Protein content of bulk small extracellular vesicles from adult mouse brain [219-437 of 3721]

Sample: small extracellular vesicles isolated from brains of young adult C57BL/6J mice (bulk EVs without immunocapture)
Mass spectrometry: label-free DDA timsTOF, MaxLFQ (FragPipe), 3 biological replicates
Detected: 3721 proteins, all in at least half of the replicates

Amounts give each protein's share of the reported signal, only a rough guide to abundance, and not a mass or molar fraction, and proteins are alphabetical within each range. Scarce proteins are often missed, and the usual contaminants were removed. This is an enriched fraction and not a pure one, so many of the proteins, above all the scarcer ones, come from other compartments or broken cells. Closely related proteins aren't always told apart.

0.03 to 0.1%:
Abhd12 [Q99LR1]: annotated in: endoplasmic reticulum and mitochondrion; Abhd17a [Q99JW1]: annotated in: cell membrane and endosome membrane; Actb [P60710]: annotated in: cytoplasm and cytoskeleton; Actr2 [P61161]: annotated in: cytoplasm and cytoskeleton; Actr3 [Q99JY9]: annotated in: cytoplasm and cytoskeleton; Agap2 [Q3UHD9]: annotated in: cytoplasm and nucleus; Ahcyl1 [Q80SW1]: annotated in: endoplasmic reticulum and cytoplasm; Aldh5a1 [Q8BWF0]: annotated in: mitochondrion; Aldoc [P05063]; Anxa2 [P07356]: annotated in: secreted and extracellular space; Anxa3 [O35639]; Anxa7 [Q07076]; Ap2a2 [P17427]: annotated in: cell membrane and membrane; Ap2b1 [Q9DBG3]: annotated in: cell membrane and membrane; Apoe [P08226]: annotated in: secreted and extracellular space; Arhgdia [Q99PT1]: annotated in: cytoplasm; Arhgef2 [Q60875]: annotated in: cytoplasm and cytoskeleton; Arl6ip1 [Q9JKW0]: annotated in: endomembrane system and endoplasmic reticulum; Arl6ip5 [Q8R5J9]: annotated in: endoplasmic reticulum and cell membrane; Arl8a [Q8VEH3]: annotated in: late endosome membrane and lysosome; Arl8b [Q9CQW2]: annotated in: late endosome membrane and lysosome; Arpc1a [Q9R0Q6]: annotated in: cytoplasm and cytoskeleton.
Arpc2 [Q9CVB6]: annotated in: cytoplasm and cytoskeleton; Arpc3 [Q9JM76]: annotated in: cytoplasm and cytoskeleton; Arpc5l [Q9D898]: annotated in: cytoplasm and cytoskeleton; Atp2a2 [O55143]: annotated in: endoplasmic reticulum and sarcoplasmic reticulum membrane; Atp5f1b [P56480]: annotated in: mitochondrion; Atp6v1f [Q9D1K2]: annotated in: cytoplasmic vesicle and secretory vesicle; Atp6v1g1 [Q9CR51]: annotated in: apical cell membrane; Atp9a [O70228]: annotated in: early endosome membrane and recycling endosome membrane; Ca2 [P00920]: annotated in: cytoplasm and cell membrane; Cacng8 [Q8VHW2]: annotated in: cell membrane and postsynaptic density membrane; Cadm2 [Q8BLQ9]: annotated in: cell membrane and synapse; Cadm3 [Q99N28]: annotated in: cell membrane and cell junction; Calm1 [P0DP26]: annotated in: cytoplasm and cytoskeleton; Calr [P14211]: annotated in: endoplasmic reticulum and cytoplasm; Camk2b [P28652]: annotated in: cytoplasm and cytoskeleton; Camkv [Q3UHL1]: annotated in: cell membrane and cytoplasmic vesicle membrane; Cct6a [P80317]: annotated in: cytoplasm; Cd82 [P40237]: annotated in: cell membrane and cytoplasmic vesicle; Cdc42 [P60766]: annotated in: cell membrane and midbody; Cdipt [Q8VDP6]: annotated in: endoplasmic reticulum and cell membrane; Cisd2 [Q9CQB5]: annotated in: endoplasmic reticulum and mitochondrion; Clcn2 [Q9R0A1]: annotated in: cell membrane and myelin membrane.
Clptm1 [Q8VBZ3]: annotated in: membrane; Cpe [Q00493]: annotated in: cytoplasmic vesicle and secretory vesicle; Cpne5 [Q8JZW4]: annotated in: perikaryon and cell projection; Cpne6 [Q9Z140]: annotated in: cytoplasm and cell membrane; Crmp1 [P97427]: annotated in: cytoplasm and cytoskeleton; Ctsd [P18242]: annotated in: lysosome and melanosome; Cyfip2 [Q5SQX6]: annotated in: cytoplasm and nucleus; Dbi [P31786]: annotated in: endoplasmic reticulum and Golgi; Ddost [O54734]: annotated in: endoplasmic reticulum; Dnaja4 [Q9JMC3]: annotated in: membrane; Dnm1 [P39053]: annotated in: cell membrane and membrane; Dnpep [Q9Z2W0]: annotated in: cytoplasm; Dpp10 [Q6NXK7]: annotated in: cell membrane; Dpp7 [Q9ET22]: annotated in: lysosome and cytoplasmic vesicle; Dst [Q91ZU6]: annotated in: cytoplasm and cytoskeleton; Dynll2 [Q9D0M5]: annotated in: cytoplasm and cytoskeleton; Elapor2 [Q3UZV7]: annotated in: cell membrane; Epb41l3 [Q9WV92]: annotated in: cytoplasm and cytoskeleton; Ergic1 [Q9DC16]: annotated in: endoplasmic reticulum and Golgi; Erp44 [Q9D1Q6]: annotated in: endoplasmic reticulum; F11r [O88792]: annotated in: cell junction and tight junction; Fkbp1a [P26883]: annotated in: cytoplasm and cytosol.
Flna [Q8BTM8]: annotated in: cytoplasm and cell cortex; Frrs1l [B1AXV0]: annotated in: cell membrane and synapse; Fxyd1 [Q9Z239]: annotated in: cell membrane and sarcolemma; Gabrb2 [P63137]: annotated in: postsynaptic cell membrane and cell membrane; Gde1 [Q9JL56]: annotated in: cell membrane and cytoplasmic vesicle membrane; Gdi1 [P50396]: annotated in: cytoplasm and Golgi; Gdi2 [Q61598]: annotated in: cytoplasm and membrane; Get1 [Q8K0D7]: annotated in: endoplasmic reticulum; Ggt7 [Q99JP7]: annotated in: membrane; Gnaq [P21279]: annotated in: cell membrane and Golgi; Gnaz [O70443]: annotated in: membrane; Got1 [P05201]: annotated in: cytoplasm; Gpx4 [O70325]: annotated in: mitochondrion and cytoplasm; Gria2 [P23819]: annotated in: cell membrane and postsynaptic cell membrane; Gsn [P13020]: annotated in: cytoplasm and cytoskeleton; Gstm1 [P10649]: annotated in: cytoplasm; Hacd3 [Q8K2C9]: annotated in: endoplasmic reticulum; Hk1 [P17710]: annotated in: mitochondrion and cytoplasm; Hnrnpul2 [Q00PI9]: annotated in: nucleus; Hpca [P84075]: annotated in: cytoplasm and cytosol; Hsp90aa1 [P07901]: annotated in: nucleus and cytoplasm; Hsp90b1 [P08113]: annotated in: endoplasmic reticulum and sarcoplasmic reticulum lumen.
Itfg1 [Q99KW9]: annotated in: secreted and membrane; Itpr1 [P11881]: annotated in: endoplasmic reticulum and cytoplasmic vesicle; Kcnab2 [P62482]: annotated in: cytoplasm and membrane; Lamp1 [P11438]: annotated in: lysosome and endosome membrane; Lamp2 [P17047]: annotated in: lysosome and endosome membrane; Lamp5 [Q9D387]: annotated in: cytoplasmic vesicle membrane and cell membrane; Ldah [Q8BVA5]: annotated in: lipid droplet and endoplasmic reticulum; Lman1 [Q9D0F3]: annotated in: endoplasmic reticulum and Golgi; Lman2l [P59481]: annotated in: endoplasmic reticulum and Golgi; Ly6h [Q9WUC3]: annotated in: cell membrane; Macroh2a1 [Q9QZQ8]: annotated in: nucleus and chromosome; Mapk1 [P63085]: annotated in: cytoplasm and cytoskeleton; Mblac2 [Q8BL86]: annotated in: endoplasmic reticulum and cell membrane; Mbp [P04370]: annotated in: myelin membrane and cytoplasm; Mog [Q61885]: annotated in: membrane; Morc1 [Q9WVL5]: annotated in: nucleus; Mrpl2 [Q9D773]: annotated in: mitochondrion; Msn [P26041]: annotated in: cell membrane and cytoplasm; Mtco2 [P00405]: annotated in: mitochondrion; Myh9 [Q8VDD5]: annotated in: cytoplasm and cytoskeleton; Myl12b [Q3THE2]; Myl6 [Q60605].
Napa [Q9DB05]: annotated in: cell membrane; Napg [Q9CWZ7]: annotated in: membrane and Golgi; Ncam1 [P13595]: annotated in: cell membrane; Ncdn [Q9Z0E0]: annotated in: cytoplasm and cytosol; Nceh1 [Q8BLF1]: annotated in: cell membrane and microsome; Ndrg2 [Q9QYG0]: annotated in: cytoplasm and perinuclear region; Nf1 [Q04690]: annotated in: nucleus and nucleolus; Nherf1 [P70441]: annotated in: cytoplasm and apical cell membrane; Nipsnap1 [O55125]: annotated in: mitochondrion; Nptx1 [Q62443]: annotated in: secreted and cytoplasmic vesicle; Nras [P08556]: annotated in: cell membrane and Golgi; P2ry12 [Q9CPV9]: annotated in: cell membrane; Pcyox1 [Q9CQF9]: annotated in: lysosome; Pgk1 [P09411]: annotated in: cytoplasm and cytosol; Pgrmc1 [O55022]: annotated in: microsome membrane and endoplasmic reticulum; Pitpnb [P53811]: annotated in: Golgi and endoplasmic reticulum; Pitpnc1 [Q8K4R4]: annotated in: cytoplasm and nucleus; Plcd1 [Q8R3B1]; Pld3 [O35405]: annotated in: endoplasmic reticulum and lysosome; Plpp3 [Q99JY8]: annotated in: cell membrane and basolateral cell membrane; Plppr2 [Q8VCY8]: annotated in: membrane; Plxnb1 [Q8CJH3]: annotated in: cell membrane.
Ppib [P24369]: annotated in: endoplasmic reticulum and melanosome; Ppp2r1a [Q76MZ3]: annotated in: cytoplasm and nucleus; Ppp3ca [P63328]: annotated in: cytoplasm and cell membrane; Prdx1 [P35700]: annotated in: cytoplasm; Prdx2 [Q61171]: annotated in: cytoplasm; Prkaca [P05132]: annotated in: cytoplasm and cell membrane; Prkacb [P68181]: annotated in: cytoplasm and cell membrane; Prkca [P20444]: annotated in: cytoplasm and cell membrane; Prrt2 [E9PUL5]: annotated in: cell membrane and presynaptic cell membrane; Psap [Q61207]: annotated in: secreted and lysosome; Psd [Q5DTT2]: annotated in: cell membrane and cell projection; Psma1 [Q9R1P4]: annotated in: cytoplasm and nucleus; Psma5 [Q9Z2U1]: annotated in: cytoplasm and nucleus; Psmb1 [O09061]: annotated in: cytoplasm and nucleus; Psmb4 [P99026]: annotated in: cytoplasm and nucleus; Ptprn2 [P80560]: annotated in: cytoplasmic vesicle and secretory vesicle membrane; Pura [P42669]: annotated in: nucleus; Pygb [Q8CI94]; Rab10 [P61027]: annotated in: cytoplasmic vesicle membrane and Golgi; Rab11b [P46638]: annotated in: recycling endosome membrane and cytoplasmic vesicle; Rab2a [P53994]: annotated in: endoplasmic reticulum and melanosome; Rab7a [P51150]: annotated in: cytoplasmic vesicle and phagosome membrane.
Rala [P63321]: annotated in: cell membrane and cleavage furrow; Rhob [P62746]: annotated in: late endosome membrane and cell membrane; Rpap1 [Q80TE0]: annotated in: nucleus; Rpl13 [P47963]: annotated in: cytoplasm; Rpl19 [P84099]: annotated in: cytoplasm; Rpl26 [P61255]: annotated in: cytoplasm; Rpl28 [P41105]: annotated in: cytoplasm; Rpl31 [P62900]: annotated in: cytoplasm; Rpl34 [Q9D1R9]: annotated in: cytoplasm and cytosol; Rpl37a [P61514]: annotated in: cytoplasm; Rpl5 [P47962]: annotated in: cytoplasm and nucleus; Rps11 [P62281]: annotated in: cytoplasm and nucleus; Rps15 [P62843]: annotated in: cytoplasm; Rps16 [P14131]: annotated in: cytoplasm and nucleus; Rps19 [Q9CZX8]: annotated in: cytoplasm and nucleus; Rps2 [P25444]: annotated in: cytoplasm and nucleus; Rps20 [P60867]: annotated in: cytoplasm; Rps24 [P62849]: annotated in: cytoplasm and nucleus; Rps28 [P62858]: annotated in: cytoplasm and cytosol; Rps29 [P62274]: annotated in: cytoplasm and cytosol; Rps7 [P62082]: annotated in: cytoplasm and cytoskeleton; Rps9 [Q6ZWN5]: annotated in: cytoplasm and nucleus.
Scn2b [Q56A07]: annotated in: cell membrane and cell projection; Septin8 [Q8CHH9]: annotated in: cytoplasm and cytoskeleton; Serinc1 [Q9QZI8]: annotated in: endoplasmic reticulum; Sirt2 [Q8VDQ8]: annotated in: nucleus and cytoplasm; Slc18a2 [Q8BRU6]: annotated in: cytoplasmic vesicle and secretory vesicle; Slc1a4 [O35874]: annotated in: membrane and melanosome; Slc25a4 [P48962]: annotated in: mitochondrion and membrane; Slc2a1 [P17809]: annotated in: cell membrane and photoreceptor inner segment; Slc2a3 [P32037]: annotated in: cell membrane and perikaryon; Slc30a7 [Q9JKN1]: annotated in: Golgi and cytoplasmic vesicle; Slc44a1 [Q6X893]: annotated in: cell membrane and mitochondrion; Slc44a2 [Q8BY89]: annotated in: cell membrane and mitochondrion; Slc6a1 [P31648]: annotated in: cell membrane and presynapse; Slc6a7 [Q6PGE7]: annotated in: synaptic cell membrane; Snap91 [Q61548]: annotated in: cell membrane and membrane; Sod1 [P08228]: annotated in: cytoplasm and nucleus; Sort1 [Q6PHU5]: annotated in: Golgi and endosome membrane; Spcs2 [Q9CYN2]: annotated in: endoplasmic reticulum; Surf4 [Q64310]: annotated in: endoplasmic reticulum and Golgi; Sv2c [Q69ZS6]: annotated in: cytoplasmic vesicle and secretory vesicle; Syn1 [O88935]: annotated in: synapse and Golgi; Sypl1 [O09117]: annotated in: cytoplasmic vesicle membrane and melanosome.
Tf [Q921I1]: annotated in: secreted; Tmed2 [Q9R0Q3]: annotated in: cytoplasmic vesicle membrane and cytoplasmic vesicle; Tmed4 [Q8R1V4]: annotated in: endoplasmic reticulum; Tmem109 [Q3UBX0]: annotated in: nucleus and endoplasmic reticulum; Tmem167a [Q9CR64]: annotated in: Golgi; Tmem33 [Q9CR67]: annotated in: endoplasmic reticulum and melanosome; Tmem50b [Q9D1X9]: annotated in: endoplasmic reticulum and Golgi; Tmem68 [Q9D850]: annotated in: endoplasmic reticulum; Tmx4 [Q8C0L0]: annotated in: nucleus and endoplasmic reticulum; Tpi1 [P17751]: annotated in: cytoplasm; Tprg1l [Q9DBS2]: annotated in: cytoplasmic vesicle and secretory vesicle; Tspan6 [O70401]: annotated in: membrane; Tubb4b [P68372]: annotated in: cytoplasm and cytoskeleton; Uba1 [Q02053]: annotated in: cytoplasm and mitochondrion; Uchl1 [Q9R0P9]: annotated in: cytoplasm and endoplasmic reticulum; Uqcrh [P99028]: annotated in: mitochondrion; Vamp1 [Q62442]: annotated in: cytoplasmic vesicle and secretory vesicle; Vav1 [P27870]; Vdac2 [Q60930]: annotated in: mitochondrion and membrane; Vdac3 [Q60931]: annotated in: mitochondrion and membrane; Ywhah [P68510]: annotated in: cytoplasm.